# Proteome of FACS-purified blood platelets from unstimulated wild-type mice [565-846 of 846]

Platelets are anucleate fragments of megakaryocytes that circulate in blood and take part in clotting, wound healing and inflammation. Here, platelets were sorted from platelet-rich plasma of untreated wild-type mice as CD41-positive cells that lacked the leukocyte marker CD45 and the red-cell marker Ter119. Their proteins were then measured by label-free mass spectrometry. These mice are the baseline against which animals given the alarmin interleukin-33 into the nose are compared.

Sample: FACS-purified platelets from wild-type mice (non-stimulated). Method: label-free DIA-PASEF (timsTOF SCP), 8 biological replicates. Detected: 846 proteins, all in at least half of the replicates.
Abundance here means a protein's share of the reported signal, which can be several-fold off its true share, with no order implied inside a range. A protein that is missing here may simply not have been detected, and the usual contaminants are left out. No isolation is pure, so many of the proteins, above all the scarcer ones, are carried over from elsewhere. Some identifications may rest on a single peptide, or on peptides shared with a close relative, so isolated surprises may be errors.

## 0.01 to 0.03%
Acat1 (Acetyl-CoA acetyltransferase, mitochondrial); Acod1 (Cis-aconitate decarboxylase); Actr1a/Actr1b (Alpha-centractin); Adgrg1 (Adhesion G-protein coupled receptor G1); Adsl (Adenylosuccinate lyase); Afg3l2/Afg3l1 (Mitochondrial inner membrane m-AAA protease component AFG3L2); Aimp2 (Aminoacyl tRNA synthase complex-interacting multifunctional protein 2); Ankrd28 (Serine/threonine-protein phosphatase 6 regulatory ankyrin repeat subunit A); Anxa11 (Annexin A11); Apeh (Acylamino-acid-releasing enzyme); Apoc3 (Apolipoprotein C-III); Arf1/Arf3/Arf2 (ADP-ribosylation factor 1); Asap1 (Arf-GAP with SH3 domain, ANK repeat and PH domain-containing protein 1).
Atp1a1 (Sodium/potassium-transporting ATPase subunit alpha-1); Atp2a2/Atp2a1 (Sarcoplasmic/endoplasmic reticulum calcium ATPase 2); Atp5mf (ATP synthase F(0) complex subunit f, mitochondrial); Atp6v1g1 (V-type proton ATPase subunit G 1); Basp1 (Brain acid soluble protein 1); Bcat2 (Branched-chain-amino-acid aminotransferase, mitochondrial); Blvra (Biliverdin reductase A); C1qbp (Complement component 1 Q subcomponent-binding protein, mitochondrial); C4b (Complement C4-B); Cacybp (Calcyclin-binding protein); Cad (Multifunctional protein CAD); Calu (Calumenin); Capn5 (Calpain-5).
Capza1 (F-actin-capping protein subunit alpha-1); Casp3 (Caspase-3); Casp6 (Caspase-6); Cct3 (T-complex protein 1 subunit gamma); Cct4 (T-complex protein 1 subunit delta); Cd151 (CD151 antigen); Cdv3 (Protein CDV3); Cfh (Complement factor H); Clca3a1 (Calcium-activated chloride channel regulator 3A-1); Cnp (2',3'-cyclic-nucleotide 3'-phosphodiesterase); Cnpy2 (Protein canopy homolog 2); Cox6b1 (Cytochrome c oxidase subunit 6B1); Cpne1 (Copine-1).
Cpne3 (Copine-3); Cyc1 (Cytochrome c1, heme protein, mitochondrial); Cyp2d9 (Cytochrome P450 2D9); Dbnl (Drebrin-like protein); Dctn2 (Dynactin subunit 2); Dld (Dihydrolipoyl dehydrogenase, mitochondrial); Dnajb4 (DnaJ homolog subfamily B member 4); Dnm2 (Dynamin-2); Dnm3 (Dynamin-3); Dpysl2 (Dihydropyrimidinase-related protein 2); Dusp23 (Dual specificity protein phosphatase 23); Eef1b (Elongation factor 1-beta); Ehd3 (EH domain-containing protein 3).
Eif3i (Eukaryotic translation initiation factor 3 subunit I); Endod1 (Endonuclease domain-containing 1 protein); Erbin (Erbin); Erp44 (Endoplasmic reticulum resident protein 44); Esam (Endothelial cell-selective adhesion molecule); Etfa (Electron transfer flavoprotein subunit alpha, mitochondrial); F2 (Prothrombin); F2rl3 (Proteinase-activated receptor 4); Fdps (Farnesyl pyrophosphate synthase); Fth1 (Ferritin heavy chain); Galnt2 (Polypeptide N-acetylgalactosaminyltransferase 2); Gars1 (Glycine--tRNA ligase); Gcc2 (GRIP and coiled-coil domain-containing protein 2).
Gcsam (Germinal center-associated signaling and motility protein); Gfus (GDP-L-fucose synthase); Gmds (GDP-mannose 4,6 dehydratase); Gna13 (Guanine nucleotide-binding protein subunit alpha-13); Gsto1 (Glutathione S-transferase omega-1); Gyg1 (Glycogenin-1); Hadha (Trifunctional enzyme subunit alpha, mitochondrial); Hexb (Beta-hexosaminidase subunit beta); Hnrnph1/Hnrnph2 (Heterogeneous nuclear ribonucleoprotein H); Hpse (Heparanase); Hsd17b10 (3-hydroxyacyl-CoA dehydrogenase type-2); Idh2 (Isocitrate dehydrogenase [NADP], mitochondrial); Idh3a (Isocitrate dehydrogenase [NAD] subunit alpha, mitochondrial).
Immt (MICOS complex subunit Mic60); Inpp5d (Phosphatidylinositol 3,4,5-trisphosphate 5-phosphatase 1); Ints1 (Integrator complex subunit 1); Ipo5 (Importin-5); Isg20 (Interferon-stimulated gene 20 kDa protein); Itgal (Integrin alpha-L); Itih4 (Inter alpha-trypsin inhibitor, heavy chain 4); Khdrbs3 (KH domain-containing, RNA-binding, signal transduction-associated protein 3); Kng1 (Kininogen-1); Mapk14 (Mitogen-activated protein kinase 14); Mapkapk2 (MAP kinase-activated protein kinase 2); Mboat7 (Membrane-bound acylglycerophosphatidylinositol O-acyltransferase MBOAT7); Memo1 (Protein MEMO1).
Mmp12 (Macrophage metalloelastase); Mug1/Mug2 (Murinoglobulin-1); Myo6 (Unconventional myosin-VI); Myo9b (Unconventional myosin-IXb); Nars1 (Asparagine--tRNA ligase, cytoplasmic); Ndufa4 (Cytochrome c oxidase subunit NDUFA4); Ndufa8 (NADH dehydrogenase [ubiquinone] 1 alpha subcomplex subunit 8); Ndufs1 (NADH-ubiquinone oxidoreductase 75 kDa subunit, mitochondrial); Nlrx1 (NLR family member X1); Npepps (Puromycin-sensitive aminopeptidase); Nt5c (5'(3')-deoxyribonucleotidase, cytosolic type); Nudt3 (Diphosphoinositol polyphosphate phosphohydrolase 1); P2rx1 (P2X purinoceptor 1).
Pcbp1/Pcbp2/Pcbp3 (Poly(rC)-binding protein 1); Pck2 (Phosphoenolpyruvate carboxykinase [GTP], mitochondrial); Pdcd10 (Programmed cell death protein 10); Pecam1 (Platelet endothelial cell adhesion molecule); Pkp1 (Plakophilin-1); Plg (Plasminogen); Ppp1r12a (Protein phosphatase 1 regulatory subunit 12A); Ppp2r1a (Serine/threonine-protein phosphatase 2A 65 kDa regulatory subunit A alpha isoform); Prep (Prolyl endopeptidase); Prkar1a (cAMP-dependent protein kinase type I-alpha regulatory subunit); Psmc1 (26S proteasome regulatory subunit 4); Psmd11 (26S proteasome non-ATPase regulatory subunit 11); Psmd13 (26S proteasome non-ATPase regulatory subunit 13).
Psmd3 (26S proteasome non-ATPase regulatory subunit 3); Ptgs1 (Prostaglandin G/H synthase 1); Ptpn1 (Tyrosine-protein phosphatase non-receptor type 1); Ptpn12 (Tyrosine-protein phosphatase non-receptor type 12); Pttg1ip (Pituitary tumor-transforming gene 1 protein-interacting protein); Pura (Transcriptional activator protein Pur-alpha); Pygl (Glycogen phosphorylase, liver form); Qsox1 (Sulfhydryl oxidase 1); Rab8a (Ras-related protein Rab-8A); Rab8b (Ras-related protein Rab-8B); Rfx2/Rfx1 (DNA-binding protein RFX2); Rpl31 (Large ribosomal subunit protein eL31); Rpl7a (Large ribosomal subunit protein eL8).
Rplp2 (Large ribosomal subunit protein P2); Rpn2 (Dolichyl-diphosphooligosaccharide--protein glycosyltransferase subunit 2); Rps11 (Small ribosomal subunit protein uS17); Rps16 (Small ribosomal subunit protein uS9); Rps20 (Small ribosomal subunit protein uS10); Rps6 (Small ribosomal subunit protein eS6); Rpsa (Small ribosomal subunit protein uS2); Rragd/Rragc (Ras-related GTP-binding protein D); Sar1b (Small COPII coat GTPase SAR1B); Scamp1 (Secretory carrier-associated membrane protein 1); Scamp3 (Secretory carrier-associated membrane protein 3); Sdf2l1 (Stromal cell-derived factor 2-like protein 1); Serbp1 (SERPINE1 mRNA-binding protein 1).
Serpinb2 (Plasminogen activator inhibitor 2, macrophage); Set (Protein SET); Sfxn1 (Sideroflexin-1); Slc44a1 (Choline transporter-like protein 1); Snap29 (Synaptosomal-associated protein 29); Src/Fyn/Yes1 (Proto-oncogene tyrosine-protein kinase Src); Srsf1 (Serine/arginine-rich splicing factor 1); Stk3/Stk4 (Serine/threonine-protein kinase 3); Stt3a (Dolichyl-diphosphooligosaccharide--protein glycosyltransferase subunit STT3A); Stx4 (Syntaxin-4); Surf4 (Surfeit locus protein 4); Sytl4 (Synaptotagmin-like protein 4); Tacc1/Tacc2 (Transforming acidic coiled-coil-containing protein 1).
Thbs1 (Thrombospondin 1); Tmed3 (Transmembrane emp24 domain-containing protein 3); Tmed7 (Transmembrane p24 trafficking protein 7); Tomm22 (Mitochondrial import receptor subunit TOM22 homolog); Tpp2 (Tripeptidyl-peptidase 2); Tuba8 (Tubulin alpha-8 chain); Uba3/Uba7 (NEDD8-activating enzyme E1 catalytic subunit); Ubash3b (Ubiquitin-associated and SH3 domain-containing protein B); Unc13d (Protein unc-13 homolog D); Usp14 (Ubiquitin carboxyl-terminal hydrolase 14); Vapa (Vesicle-associated membrane protein-associated protein A); Vps50 (Syndetin).

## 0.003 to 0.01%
Ache (Acetylcholinesterase); Acly (ATP-citrate synthase); Aco1 (Cytoplasmic aconitate hydratase); Agl (Amylo-1,6-glucosidase, 4-alpha-glucanotransferase); Ahsa1 (Activator of 90 kDa heat shock protein ATPase homolog 1); Aldh1a1 (Aldehyde dehydrogenase 1A1); Aldh1l1 (Cytosolic 10-formyltetrahydrofolate dehydrogenase); Ano6 (Anoctamin-6); Anxa6 (Annexin A6); Ap1m1 (AP-1 complex subunit mu-1); Arfip1 (Arfaptin-1); Arhgap6 (Rho GTPase-activating protein 6); Asl (Argininosuccinate lyase); Atp6v1c1/Atp6v1c2 (V-type proton ATPase subunit C 1); Bphl (Serine hydrolase BPHL); Cand1 (Cullin-associated NEDD8-dissociated protein 1); Cd93 (Complement component C1q receptor); Cdipt (CDP-diacylglycerol--inositol 3-phosphatidyltransferase); Cds2 (Phosphatidate cytidylyltransferase 2); Chchd3 (MICOS complex subunit Mic19); Chmp4b (Charged multivesicular body protein 4b); Ckap5 (Cytoskeleton-associated protein 5); Copa (Coatomer subunit alpha); Cox5b (Cytochrome c oxidase subunit 5B, mitochondrial); Dctn1 (Dynactin subunit 1).
Dnm1l (Dynamin-1-like protein); Dok2 (Docking protein 2); Dpp3 (Dipeptidyl peptidase 3); Ecm1 (Extracellular matrix protein 1); Eif3m (Eukaryotic translation initiation factor 3 subunit M); Emd (Emerin); Eprs1 (Bifunctional glutamate/proline--tRNA ligase); Fasn (Fatty acid synthase); Fundc2 (FUN14 domain-containing protein 2); Gbe1 (1,4-alpha-glucan-branching enzyme); Gng12 (Guanine nucleotide-binding protein G(I)/G(S)/G(O) subunit gamma-12); Gorasp2 (Golgi reassembly-stacking protein 2); Got1 (Aspartate aminotransferase, cytoplasmic); Gstp1/Gstp2 (Glutathione S-transferase P 1); Gucy1a1 (Guanylate cyclase soluble subunit alpha-1); Gucy1b1 (Guanylate cyclase soluble subunit beta-1); Hagh (Hydroxyacylglutathione hydrolase, mitochondrial); Hibch (3-hydroxyisobutyryl-CoA hydrolase, mitochondrial); Hint1 (Adenosine 5'-monophosphoramidase HINT1); Hsd17b4 (Peroxisomal multifunctional enzyme type 2); Ier3ip1 (Immediate early response 3-interacting protein 1); Ighg1 (Ig gamma-1 chain C region secreted form); Impa1 (Inositol monophosphatase 1); Itga6 (Integrin alpha 6); Itgam (Integrin alpha-M).
Itgb2 (Integrin beta-2); Kif5c/Kif5a/Kif5b (Kinesin heavy chain isoform 5C); Lap3 (Cytosol aminopeptidase); Layn (Layilin); Limd2 (LIM domain-containing protein 2); Lsm12 (Protein LSM12); Lsp1 (Lymphocyte-specific protein 1); Lypla1 (Acyl-protein thioesterase 1); Mavs (Mitochondrial antiviral-signaling protein); Mfsd2b (Sphingosine-1-phosphate transporter MFSD2B); Ndufa12 (NADH dehydrogenase [ubiquinone] 1 alpha subcomplex subunit 12); Ndufab1 (Acyl carrier protein, mitochondrial); Ndufb5 (NADH dehydrogenase [ubiquinone] 1 beta subcomplex subunit 5, mitochondrial); Ndufs6 (NADH dehydrogenase [ubiquinone] iron-sulfur protein 6, mitochondrial); Npm1 (Nucleophosmin); Opa1 (Dynamin-like GTPase OPA1, mitochondrial); Orm1 (Alpha-1-acid glycoprotein 1); Pacsin2 (Protein kinase C and casein kinase substrate in neurons protein 2); Park7 (Parkinson disease protein 7 homolog); Plec/Macf1 (Plectin); Pnp (Purine nucleoside phosphorylase); Ppa1 (Inorganic pyrophosphatase); Ppp3cb/Ppp3cc/Ppp3ca (Serine/threonine-protein phosphatase 2B catalytic subunit beta isoform); Prcp (Lysosomal Pro-X carboxypeptidase); Prdx6 (Peroxiredoxin-6).
Prkcb (Protein kinase C beta type); Prkcq (Protein kinase C theta type); Psmb3 (Proteasome subunit beta type-3); Psmc2 (26S proteasome regulatory subunit 7); Psmc5 (26S proteasome regulatory subunit 8); Psmd7 (26S proteasome non-ATPase regulatory subunit 7); Psmd8 (26S proteasome non-ATPase regulatory subunit 8); Psmd9 (26S proteasome non-ATPase regulatory subunit 9); Ptbp3 (Polypyrimidine tract-binding protein 3); Qdpr (Dihydropteridine reductase); Rab3gap1 (Rab3 GTPase-activating protein catalytic subunit); Rrbp1 (Ribosome-binding protein 1); Rsph10b (Radial spoke head 10 homolog B); Sgta (Small glutamine-rich tetratricopeptide repeat-containing protein alpha); Slc3a2 (Amino acid transporter heavy chain SLC3A2); Snx12 (Sorting nexin-12); Spcs1 (Signal peptidase complex subunit 1); Sptb (Spectrin beta chain, erythrocytic); Stat5b (Signal transducer and activator of transcription 5B); Strn4/Strn3 (Striatin-4); Sumo2/Sumo3 (Small ubiquitin-related modifier 2); Taok3 (Serine/threonine-protein kinase TAO3); Tjp2 (Tight junction protein 2); Tm9sf3 (Transmembrane 9 superfamily member 3); Tmco1 (Calcium load-activated calcium channel).
Tmed10 (Transmembrane emp24 domain-containing protein 10); Tmed5 (Transmembrane emp24 domain-containing protein 5); Tmem40 (Transmembrane protein 40); Tspan14 (Tetraspanin-14); Uchl3 (Ubiquitin carboxyl-terminal hydrolase isozyme L3); Usp9x (Ubiquitin carboxyl-terminal hydrolase 9X); Wipf1 (WAS/WASL-interacting protein family member 1).

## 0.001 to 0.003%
Cisd1 (CDGSH iron-sulfur domain-containing protein 1); Daam1 (Disheveled-associated activator of morphogenesis 1); Hspa9 (Stress-70 protein, mitochondrial); Nccrp1 (F-box only protein 50); Serpina3n (Serine protease inhibitor A3N); Slc44a2 (Choline transporter-like protein 2); Tmem147 (BOS complex subunit TMEM147).